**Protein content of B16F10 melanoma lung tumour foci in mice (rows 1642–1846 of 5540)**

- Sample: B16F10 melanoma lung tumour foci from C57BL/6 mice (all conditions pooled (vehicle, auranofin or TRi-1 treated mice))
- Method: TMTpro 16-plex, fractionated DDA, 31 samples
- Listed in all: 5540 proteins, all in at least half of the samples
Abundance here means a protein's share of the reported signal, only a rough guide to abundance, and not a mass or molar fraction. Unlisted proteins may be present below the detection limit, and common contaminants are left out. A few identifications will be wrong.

- Prps2 – Ribose-phosphate pyrophosphokinase 2 | 0.011%
- Trmt2a – tRNA (uracil-5-)-methyltransferase homolog A | 0.011%
- Stom – Stomatin | 0.011%
- Psme3ip1 – PSME3-interacting protein | 0.011%
- Gss – Glutathione synthetase | 0.011%
- Col3a1 – Collagen alpha-1(III) chain | 0.011%
- Arfgef2 – Brefeldin A-inhibited guanine nucleotide-exchange protein 2 | 0.011%
- Pml – Protein PML | 0.011%
- Kng1 – Kininogen-1 | 0.011%
- Snrnp70 – U1 small nuclear ribonucleoprotein 70 kDa | 0.011%
- Ndufa8 – NADH dehydrogenase [ubiquinone] 1 alpha subcomplex subunit 8 | 0.011%
- Atraid – All-trans retinoic acid-induced differentiation factor | 0.011%
- Banf1 – Barrier-to-autointegration factor | 0.011%
- Pds5b – Sister chromatid cohesion protein PDS5 homolog B | 0.011%
- Dek – Protein DEK | 0.011%
- Epsti1 – Epithelial-stromal interaction protein 1 | 0.011%
- Synm – Synemin | 0.011%
- Stk24 – Serine/threonine-protein kinase 24 | 0.011%
- Adi1 – Acireductone dioxygenase | 0.011%
- Ube2d3 – Ubiquitin-conjugating enzyme E2 D3 | 0.011%
- Rab10 – Ras-related protein Rab-10 | 0.011%
- Dock2 – Dedicator of cytokinesis protein 2 | 0.011%
- Numb – Protein numb homolog | 0.011%
- Rmi2 – RecQ-mediated genome instability protein 2 | 0.011%
- Tmem30a – Cell cycle control protein 50A | 0.011%
- Vrk1 – Serine/threonine-protein kinase VRK1 | 0.011%
- Scyl1 – N-terminal kinase-like protein | 0.011%
- Uba3 – NEDD8-activating enzyme E1 catalytic subunit | 0.011%
- Cmpk2 – UMP-CMP kinase 2, mitochondrial | 0.011%
- Nolc1 – Nucleolar and coiled-body phosphoprotein 1 | 0.011%
- Spcs3 – Signal peptidase complex subunit 3 | 0.011%
- Lpp – Lipoma-preferred partner homolog | 0.011%
- Tln2 – Talin-2 | 0.011%
- Kpna2 – Importin subunit alpha-1 | 0.011%
- Sun2 – SUN domain-containing protein 2 | 0.011%
- Tbcd – Tubulin-specific chaperone D | 0.011%
- Dnajb4 – DnaJ homolog subfamily B member 4 | 0.011%
- Smu1 – WD40 repeat-containing protein SMU1 | 0.011%
- Rheb – GTP-binding protein Rheb | 0.011%
- Col12a1 – Collagen alpha-1(XII) chain | 0.011%
- Arl3 – ADP-ribosylation factor-like protein 3 | 0.011%
- Chtop – Chromatin target of PRMT1 protein | 0.011%
- Mccc2 – Methylcrotonoyl-CoA carboxylase beta chain, mitochondrial | 0.011%
- Lgals9 – Galectin-9 | 0.011%
- Mpc1 – Mitochondrial pyruvate carrier 1 | 0.011%
- Psmb3 – Proteasome subunit beta type-3 | 0.011%
- Abhd16a – Phosphatidylserine lipase ABHD16A | 0.011%
- Psmd9 – 26S proteasome non-ATPase regulatory subunit 9 | 0.011%
- Abcf2 – ATP-binding cassette sub-family F member 2 | 0.011%
- Cryl1 – Lambda-crystallin homolog | 0.011%
- Cmtr1 – Cap-specific mRNA (nucleoside-2'-O-)-methyltransferase 1 | 0.011%
- Fhod1 – FH1/FH2 domain-containing protein 1 | 0.011%
- Cstf3 – Cleavage stimulation factor subunit 3 | 0.011%
- Stat6 – Signal transducer and transcription activator 6 | 0.011%
- Drg2 – Developmentally-regulated GTP-binding protein 2 | 0.011%
- Dnaja3 – DnaJ homolog subfamily A member 3, mitochondrial | 0.011%
- Cul2 – Cullin-2 | 0.011%
- Tapbpl – Tapasin-related protein | 0.011%
- Itpa – Inosine triphosphate pyrophosphatase | 0.011%
- Phpt1 – 14 kDa phosphohistidine phosphatase | 0.011%
- Rufy1 – RUN and FYVE domain-containing protein 1 | 0.011%
- Tbc1d10a – TBC1 domain family member 10A | 0.011%
- Plcg1 – 1-phosphatidylinositol 4,5-bisphosphate phosphodiesterase gamma-1 | 0.011%
- Tmx1 – Thioredoxin-related transmembrane protein 1 | 0.011%
- Prpf6 – Pre-mRNA-processing factor 6 | 0.011%
- Eif3k – Eukaryotic translation initiation factor 3 subunit K | 0.011%
- Pgp – Glycerol-3-phosphate phosphatase | 0.011%
- Ptgr2 – Prostaglandin reductase 2 | 0.01%
- Ap2s1 – AP-2 complex subunit sigma | 0.01%
- Crocc – Rootletin | 0.01%
- Polr2a – DNA-directed RNA polymerase II subunit RPB1 | 0.01%
- Otub1 – Ubiquitin thioesterase OTUB1 | 0.01%
- Apip – Methylthioribulose-1-phosphate dehydratase | 0.01%
- Cdh1 – Cadherin-1 | 0.01%
- Abcb7 – Iron-sulfur clusters transporter ABCB7, mitochondrial | 0.01%
- Aak1 – AP2-associated protein kinase 1 | 0.01%
- Czib – CXXC motif containing zinc binding protein | 0.01%
- Cul3 – Cullin-3 | 0.01%
- Pnkp – Bifunctional polynucleotide phosphatase/kinase | 0.01%
- Map1s – Microtubule-associated protein 1S | 0.01%
- Mocs3 – Adenylyltransferase and sulfurtransferase MOCS3 | 0.01%
- Pon3 – Serum paraoxonase/lactonase 3 | 0.01%
- Mfap2 – Microfibrillar-associated protein 2 | 0.01%
- Pygl – Glycogen phosphorylase, liver form | 0.01%
- Tmcc2 – Transmembrane and coiled-coil domains protein 2 | 0.01%
- Map1lc3b/Map1lc3a – Microtubule-associated protein 1 light chain 3 beta | 0.01%
- Npc1 – NPC intracellular cholesterol transporter 1 | 0.01%
- Hnrnph2 – Heterogeneous nuclear ribonucleoprotein H2 | 0.01%
- Vps52 – Vacuolar protein sorting-associated protein 52 homolog | 0.01%
- Dhcr7 – 7-dehydrocholesterol reductase | 0.01%
- Pea15 – Astrocytic phosphoprotein PEA-15 | 0.01%
- Ube2k – Ubiquitin-conjugating enzyme E2 K | 0.01%
- Csnk1d – Casein kinase I isoform delta | 0.01%
- Tpd52 – Tumor protein D52 | 0.01%
- Rock1 – Rho-associated protein kinase 1 | 0.01%
- Rab38 – Ras-related protein Rab-38 | 0.01%
- Pld3 – 5'-3' exonuclease PLD3 | 0.01%
- Tm9sf4 – Transmembrane 9 superfamily member 4 | 0.01%
- Parp14 – Protein mono-ADP-ribosyltransferase PARP14 | 0.01%
- Slc25a10 – Mitochondrial dicarboxylate carrier | 0.01%
- Cemip2 – Cell surface hyaluronidase | 0.01%
- Pfdn1 – Prefoldin subunit 1 | 0.01%
- Plbd2 – Putative phospholipase B-like 2 | 0.01%
- Icam2 – Intercellular adhesion molecule 2 | 0.01%
- Cmas – N-acylneuraminate cytidylyltransferase | 0.01%
- Lig1 – DNA ligase 1 | 0.01%
- Cobll1 – Cordon-bleu protein-like 1 | 0.01%
- Kank3 – KN motif and ankyrin repeat domain-containing protein 3 | 0.01%
- Rer1 – Protein RER1 | 0.01%
- Src – Proto-oncogene tyrosine-protein kinase Src | 0.01%
- Ncf2 – Neutrophil cytosol factor 2 | 0.01%
- Mydgf – Myeloid-derived growth factor | 0.01%
- Usp4 – Ubiquitin carboxyl-terminal hydrolase 4 | 0.01%
- Ube3a – Ubiquitin-protein ligase E3A | 0.0099%
- Ppm1f – Protein phosphatase 1F | 0.0099%
- Thoc2 – THO complex subunit 2 | 0.0099%
- Snca – Alpha-synuclein | 0.0099%
- C1qb – Complement C1q subcomponent subunit B | 0.0099%
- Tuba4a – Tubulin alpha-4A chain | 0.0099%
- Isoc1 – Isochorismatase domain-containing protein 1 | 0.0099%
- Myg1 – MYG1 exonuclease | 0.0099%
- Gprc5a – Retinoic acid-induced protein 3 | 0.0099%
- Arhgef12 – Rho guanine nucleotide exchange factor 12 | 0.0099%
- Pdhx – Pyruvate dehydrogenase protein X component, mitochondrial | 0.0099%
- Nptn – Neuroplastin | 0.0099%
- Nmi – N-myc-interactor | 0.0098%
- Fah – Fumarylacetoacetase | 0.0098%
- Cdc42bpg – Serine/threonine-protein kinase MRCK gamma | 0.0098%
- Macroh2a2 – Core histone macro-H2A.2 | 0.0098%
- Thy1 – Thy-1 membrane glycoprotein | 0.0098%
- Ndufc2 – NADH dehydrogenase [ubiquinone] 1 subunit C2 | 0.0098%
- Akap8 – A-kinase anchor protein 8 | 0.0098%
- Idi1 – Isopentenyl-diphosphate Delta-isomerase 1 | 0.0098%
- Snx27 – Sorting nexin-27 | 0.0098%
- Ogfr – Opioid growth factor receptor | 0.0098%
- Ndufa2 – NADH dehydrogenase [ubiquinone] 1 alpha subcomplex subunit 2 | 0.0098%
- Ilf2 – Interleukin enhancer-binding factor 2 | 0.0097%
- Rsl1d1 – Ribosomal L1 domain-containing protein 1 | 0.0097%
- Pgm3 – Phosphoacetylglucosamine mutase | 0.0097%
- Uqcrh – Cytochrome b-c1 complex subunit 6, mitochondrial | 0.0097%
- Atp8a1 – Phospholipid-transporting ATPase IA | 0.0097%
- Prrc1 – Protein PRRC1 | 0.0097%
- Septin4 – Septin-4 | 0.0097%
- Pmpcb – Mitochondrial-processing peptidase subunit beta | 0.0097%
- Nhlrc2 – NHL repeat-containing protein 2 | 0.0097%
- Cd63 – CD63 antigen | 0.0096%
- Gclm – Glutamate--cysteine ligase regulatory subunit | 0.0096%
- Arhgef7 – Rho guanine nucleotide exchange factor 7 | 0.0096%
- Plod2 – Procollagen-lysine,2-oxoglutarate 5-dioxygenase 2 | 0.0096%
- Bag3 – BAG family molecular chaperone regulator 3 | 0.0096%
- Dynlrb1 – Dynein light chain roadblock-type 1 | 0.0096%
- Exoc4 – Exocyst complex component 4 | 0.0096%
- Ubqln1 – Ubiquilin-1 | 0.0096%
- Gclc – Glutamate--cysteine ligase catalytic subunit | 0.0096%
- Hopx – Homeodomain-only protein | 0.0095%
- Col15a1 – Collagen alpha-1(XV) chain | 0.0095%
- Dennd4c – DENN domain-containing protein 4C | 0.0095%
- Dpm1 – Dolichol-phosphate mannosyltransferase subunit 1 | 0.0095%
- Ssr4 – Translocon-associated protein subunit delta | 0.0095%
- Nup210 – Nuclear pore membrane glycoprotein 210 | 0.0095%
- Rtn1 – Reticulon-1 | 0.0095%
- Ifitm3 – Interferon-induced transmembrane protein 3 | 0.0095%
- Llgl2 – LLGL scribble cell polarity complex component 2 | 0.0095%
- Akap5 – A-kinase anchor protein 5 | 0.0095%
- Ccdc6 – Coiled-coil domain-containing protein 6 | 0.0095%
- Oplah – 5-oxoprolinase | 0.0095%
- Nisch – Nischarin | 0.0094%
- Dhfr – Dihydrofolate reductase | 0.0094%
- Eefsec – Selenocysteine-specific elongation factor | 0.0094%
- Ykt6 – Synaptobrevin homolog YKT6 | 0.0094%
- Ablim1 – Actin-binding LIM protein 1 | 0.0094%
- Nup50 – Nuclear pore complex protein Nup50 | 0.0094%
- Mtch1 – Mitochondrial carrier homolog 1 | 0.0094%
- Rab35 – Ras-related protein Rab-35 | 0.0094%
- Cbx3 – Chromobox protein homolog 3 | 0.0094%
- Gorasp2 – Golgi reassembly-stacking protein 2 | 0.0094%
- Arf6 – ADP-ribosylation factor 6 | 0.0094%
- Chordc1 – Cysteine and histidine-rich domain-containing protein 1 | 0.0094%
- Ca4 – Carbonic anhydrase 4 | 0.0094%
- Cdipt – CDP-diacylglycerol--inositol 3-phosphatidyltransferase | 0.0094%
- Ifi35 – Interferon-induced 35 kDa protein homolog | 0.0094%
- Cavin3 – Caveolae-associated protein 3 | 0.0094%
- Pald1 – Paladin | 0.0093%
- Bap1 – Ubiquitin carboxyl-terminal hydrolase BAP1 | 0.0093%
- Dera – Deoxyribose-phosphate aldolase | 0.0093%
- Eif3h – Eukaryotic translation initiation factor 3 subunit H | 0.0093%
- Srpk1 – SRSF protein kinase 1 | 0.0093%
- Arf4 – ADP-ribosylation factor 4 | 0.0093%
- Nucb2 – Nucleobindin-2 | 0.0093%
- Clpp – ATP-dependent Clp protease proteolytic subunit, mitochondrial | 0.0093%
- Pttg1ip – Pituitary tumor-transforming gene 1 protein-interacting protein | 0.0093%
- Atp5mk – ATP synthase F(0) complex subunit k, mitochondrial | 0.0093%
- Camk1 – Calcium/calmodulin-dependent protein kinase type 1 | 0.0092%
- Rbm25 – RNA-binding protein 25 | 0.0092%
- Pon2 – Serum paraoxonase/arylesterase 2 | 0.0092%
- P01864 – Ig gamma-2A chain C region secreted form | 0.0092%
- Ago2 – Protein argonaute-2 | 0.0092%
- Stxbp1 – Syntaxin-binding protein 1 | 0.0092%
- Itgax – Integrin alpha-X | 0.0092%
- Ndufb4 – NADH dehydrogenase [ubiquinone] 1 beta subcomplex subunit 4 | 0.0092%
- Ifih1 – Interferon-induced helicase C domain-containing protein 1 | 0.0092%
- Epb41 – Protein 4.1 | 0.0092%
- Nfkb1 – Nuclear factor NF-kappa-B p105 subunit | 0.0091%
- Psmb7 – Proteasome subunit beta type-7 | 0.0091%
- Eif4a2 – Eukaryotic initiation factor 4A-II | 0.0091%